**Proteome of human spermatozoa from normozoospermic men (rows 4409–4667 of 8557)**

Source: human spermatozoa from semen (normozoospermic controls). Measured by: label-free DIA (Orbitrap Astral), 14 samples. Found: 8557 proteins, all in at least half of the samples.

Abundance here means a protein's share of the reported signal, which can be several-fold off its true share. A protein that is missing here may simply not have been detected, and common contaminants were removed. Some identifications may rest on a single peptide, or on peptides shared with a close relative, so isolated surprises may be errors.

| gene | abundance (ppm) | seen in |
| --- | --- | --- |
| ZSWIM8 | 17 | 14/14 |
| YOD1 | 17 | 14/14 |
| CALCOCO2 | 17 | 14/14 |
| PTBP1 | 17 | 14/14 |
| CEP41 | 17 | 14/14 |
| COX17 | 17 | 14/14 |
| MAN1A1 | 17 | 14/14 |
| PRKAB1 | 17 | 14/14 |
| MTIF2 | 17 | 14/14 |
| UBXN1 | 17 | 14/14 |
| CCDC138 | 17 | 14/14 |
| PRKACB | 17 | 14/14 |
| AKTIP | 17 | 14/14 |
| SIAH2/SIAH1 | 16 | 13/14 |
| AVL9 | 16 | 14/14 |
| DEFB127 | 16 | 14/14 |
| GOLGA6L24 | 16 | 14/14 |
| HHIPL2 | 16 | 11/14 |
| RABEP1 | 16 | 14/14 |
| MICALL1 | 16 | 14/14 |
| NLN | 16 | 14/14 |
| P0DOX6 | 16 | 14/14 |
| CEP44 | 16 | 14/14 |
| PLCL1 | 16 | 13/14 |
| IFITM10 | 16 | 13/14 |
| EIF1AY | 16 | 14/14 |
| ZBTB8OS | 16 | 14/14 |
| MAP3K7 | 16 | 14/14 |
| NFKBIB | 16 | 14/14 |
| CNTFR | 16 | 14/14 |
| MLPH | 16 | 14/14 |
| SMIM1 | 16 | 14/14 |
| C5orf52 | 16 | 14/14 |
| TMEM128 | 16 | 14/14 |
| NUDT1 | 16 | 14/14 |
| LYZ | 16 | 14/14 |
| ABHD4 | 16 | 14/14 |
| SRC | 16 | 14/14 |
| RPS6KB1 | 16 | 14/14 |
| MAGEC1 | 16 | 14/14 |
| SHARPIN | 16 | 14/14 |
| GOLGA6A | 16 | 14/14 |
| FAM98A | 16 | 14/14 |
| TTC7A | 16 | 14/14 |
| DUOXA1 | 16 | 14/14 |
| VCL | 16 | 14/14 |
| RPA3 | 16 | 14/14 |
| YIPF3 | 16 | 14/14 |
| KYNU | 16 | 14/14 |
| JMJD8 | 16 | 14/14 |
| XPO5 | 16 | 14/14 |
| TAMM41 | 16 | 14/14 |
| ESYT2 | 16 | 14/14 |
| NDUFA7 | 16 | 14/14 |
| CLTB | 16 | 14/14 |
| RABL2B | 16 | 13/14 |
| NUB1 | 16 | 14/14 |
| P0DOX7 | 16 | 14/14 |
| CIAO2A | 16 | 14/14 |
| NAA80 | 16 | 14/14 |
| MX1 | 16 | 14/14 |
| UFSP2 | 16 | 14/14 |
| LRPAP1 | 16 | 14/14 |
| ARFRP1 | 16 | 14/14 |
| ADAD2 | 16 | 14/14 |
| SUMO1 | 16 | 14/14 |
| EMC4 | 16 | 14/14 |
| GCC1 | 16 | 14/14 |
| RSPH4A | 16 | 14/14 |
| LMLN | 16 | 14/14 |
| TMEM219 | 16 | 14/14 |
| SMAP1 | 16 | 14/14 |
| TTLL4 | 16 | 11/14 |
| PANK2 | 16 | 14/14 |
| TFPI2 | 16 | 14/14 |
| PCYOX1L | 16 | 14/14 |
| SH3GL1 | 16 | 14/14 |
| OR4C16 | 16 | 11/14 |
| LRSAM1 | 16 | 14/14 |
| PPFIA4 | 16 | 13/14 |
| OXR1 | 16 | 14/14 |
| CCDC97 | 16 | 14/14 |
| VPS37C | 16 | 14/14 |
| CFAP221 | 16 | 14/14 |
| SYNJ2 | 16 | 14/14 |
| ANO5 | 16 | 14/14 |
| TMEM59 | 16 | 14/14 |
| FAM8A1 | 16 | 14/14 |
| RAB11FIP1 | 16 | 14/14 |
| BBS4 | 16 | 14/14 |
| SRPX | 16 | 14/14 |
| TMEM87B | 16 | 14/14 |
| SMAD2 | 16 | 14/14 |
| POLR2E | 16 | 14/14 |
| CLCA1 | 16 | 11/14 |
| SLIT3 | 16 | 14/14 |
| SSB | 16 | 14/14 |
| IFNAR1 | 16 | 14/14 |
| CFAP92 | 16 | 14/14 |
| MARK3 | 16 | 14/14 |
| TCAF1 | 16 | 14/14 |
| RNF31 | 16 | 14/14 |
| ENDOD1 | 16 | 14/14 |
| UXT | 16 | 14/14 |
| UQCC2 | 16 | 10/14 |
| WDR45 | 16 | 14/14 |
| ANKRD53 | 16 | 14/14 |
| UPRT | 16 | 14/14 |
| PPP2R2B | 16 | 13/14 |
| EIF4H | 16 | 14/14 |
| GOLGA3 | 16 | 14/14 |
| THY1 | 16 | 14/14 |
| ALG14 | 16 | 14/14 |
| CST8 | 16 | 14/14 |
| SULT2A1 | 16 | 14/14 |
| F11R | 16 | 14/14 |
| HEBP1 | 16 | 14/14 |
| LYN | 16 | 14/14 |
| ARHGAP35 | 16 | 14/14 |
| IL13RA2 | 16 | 14/14 |
| LMF1 | 16 | 14/14 |
| DMAC1 | 16 | 14/14 |
| UBE2Q2 | 16 | 14/14 |
| SLC27A1 | 16 | 14/14 |
| UBE2J1 | 16 | 14/14 |
| PNKD | 16 | 14/14 |
| TEX14 | 16 | 14/14 |
| NBR1 | 16 | 14/14 |
| OGT | 16 | 14/14 |
| DCAF8 | 16 | 14/14 |
| SELENOF | 16 | 14/14 |
| FAM114A1 | 16 | 14/14 |
| SMAD4 | 16 | 14/14 |
| CFAP141 | 16 | 14/14 |
| NOP58 | 16 | 14/14 |
| NBEAL1 | 16 | 14/14 |
| BCAS3 | 16 | 14/14 |
| TRAF6 | 16 | 14/14 |
| PIGK | 16 | 14/14 |
| MIPEP | 16 | 14/14 |
| LKAAEAR1 | 16 | 13/14 |
| PGAP6 | 16 | 14/14 |
| TTC39C | 16 | 14/14 |
| WDFY1 | 16 | 14/14 |
| NRM | 16 | 13/14 |
| SSRP1 | 15 | 14/14 |
| SNX27 | 15 | 14/14 |
| PRKAG2 | 15 | 14/14 |
| ARHGEF16 | 15 | 14/14 |
| MAN1A2 | 15 | 14/14 |
| ATG12 | 15 | 14/14 |
| ELAVL1 | 15 | 14/14 |
| CCNYL1B/CCNYL3 | 15 | 10/14 |
| PFN4 | 15 | 14/14 |
| HP1BP3 | 15 | 14/14 |
| NELFB | 15 | 14/14 |
| TECPR1 | 15 | 14/14 |
| HEATR4 | 15 | 14/14 |
| CPNE4 | 15 | 14/14 |
| VAV3 | 15 | 11/14 |
| ELOA | 15 | 11/14 |
| ATE1 | 15 | 14/14 |
| NFXL1 | 15 | 14/14 |
| HUS1 | 15 | 11/14 |
| RBM12B | 15 | 14/14 |
| SCYL2 | 15 | 14/14 |
| PAK1 | 15 | 14/14 |
| KL | 15 | 14/14 |
| SDSL | 15 | 14/14 |
| MAN1C1 | 15 | 12/14 |
| PLTP | 15 | 14/14 |
| TBC1D10A | 15 | 14/14 |
| LYRM7 | 15 | 14/14 |
| PIK3R1 | 15 | 14/14 |
| MAPKAPK3 | 15 | 14/14 |
| PRXL2B | 15 | 14/14 |
| NISCH | 15 | 14/14 |
| C17orf50 | 15 | 14/14 |
| CRKL | 15 | 14/14 |
| TUBGCP2 | 15 | 14/14 |
| TBC1D8 | 15 | 14/14 |
| CCDC43 | 15 | 14/14 |
| PARD6B | 15 | 14/14 |
| CYB561D2 | 15 | 14/14 |
| TUBGCP4 | 15 | 14/14 |
| TGFBR3 | 15 | 14/14 |
| NQO2 | 15 | 14/14 |
| ITPR3 | 15 | 14/14 |
| DENND1A | 15 | 13/14 |
| RANBP9 | 15 | 14/14 |
| POLR1C | 15 | 14/14 |
| KEAP1 | 15 | 14/14 |
| CST4 | 15 | 12/14 |
| NFKB2 | 15 | 14/14 |
| CYP51A1 | 15 | 14/14 |
| HMOX1 | 15 | 13/14 |
| CEP57 | 15 | 14/14 |
| HEATR6 | 15 | 14/14 |
| MRPS27 | 15 | 14/14 |
| NCEH1 | 15 | 14/14 |
| RMND5B | 15 | 14/14 |
| PPP1R2 | 15 | 14/14 |
| SOS1 | 15 | 14/14 |
| CRB3 | 15 | 13/14 |
| PTPN9 | 15 | 14/14 |
| ATP6V0C | 15 | 14/14 |
| STAT2 | 15 | 14/14 |
| LTC4S | 15 | 13/14 |
| ARL6 | 15 | 14/14 |
| TATDN1 | 15 | 14/14 |
| FDFT1 | 15 | 14/14 |
| BOLL | 15 | 13/14 |
| CAGE1 | 15 | 13/14 |
| MFSD10 | 15 | 14/14 |
| WDR97 | 15 | 14/14 |
| ADD3 | 15 | 14/14 |
| SLC5A4 | 15 | 11/14 |
| WDSUB1 | 15 | 14/14 |
| SNRPD3 | 15 | 14/14 |
| PI4K2B | 15 | 14/14 |
| HSPB8 | 15 | 11/14 |
| SMIM12 | 15 | 14/14 |
| BRAP | 15 | 14/14 |
| SETD9 | 15 | 14/14 |
| NAA40 | 15 | 14/14 |
| GEMIN5 | 15 | 14/14 |
| FAM234A | 15 | 14/14 |
| TRRAP | 15 | 14/14 |
| KIF11 | 15 | 13/14 |
| NTAN1 | 15 | 14/14 |
| CCNA2 | 15 | 13/14 |
| GOLGA6L26/GOLGA6L1 | 15 | 14/14 |
| MARK2 | 15 | 14/14 |
| MDP1 | 15 | 14/14 |
| NCKIPSD | 15 | 14/14 |
| APOBEC3C | 15 | 14/14 |
| COMP | 15 | 14/14 |
| TOR1AIP2 | 15 | 14/14 |
| PIK3R4 | 15 | 14/14 |
| PRUNE2 | 15 | 14/14 |
| SLC28A3 | 15 | 14/14 |
| CDAN1 | 15 | 14/14 |
| FBXL18 | 15 | 14/14 |
| SLC25A52 | 15 | 13/14 |
| GTPBP2 | 15 | 14/14 |
| MCEMP1 | 15 | 14/14 |
| COMMD8 | 15 | 14/14 |
| ACSF2 | 15 | 14/14 |
| GRN | 15 | 14/14 |
| KHSRP | 15 | 14/14 |
| PLSCR4 | 15 | 13/14 |
| SPINT4 | 15 | 13/14 |
| SHROOM1 | 15 | 14/14 |
| C12orf60 | 15 | 14/14 |
| TVP23C/TVP23B | 15 | 14/14 |
| QTRT1 | 15 | 14/14 |
| TDRD7 | 15 | 14/14 |
| LARP1 | 15 | 14/14 |
| DEFB112 | 15 | 14/14 |